VPS36 Vacuolar protein-sorting-associated protein 36 in Bos taurus

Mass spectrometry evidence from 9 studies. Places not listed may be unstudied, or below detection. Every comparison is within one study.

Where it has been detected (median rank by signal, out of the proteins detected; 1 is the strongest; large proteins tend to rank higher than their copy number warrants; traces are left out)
- kidney  rank 1400 of 5200 (1 study)
- 8-12 cell embryo  rank 860 of 1600 (1 study)
- myoblasts  rank 1600 of 4800 (1 study)
- anterior pituitary  rank 1500 of 3800 (1 study)
- granulosa cells  rank 1600 of 4100 (1 study)
- submandibular gland  rank 1400 of 3100 (1 study)
- rumen epithelium  rank 1600 of 3000 (1 study)
- arcuate nucleus  rank 2200 of 4300 (1 study)
- testis  rank 2700 of 4400 (1 study)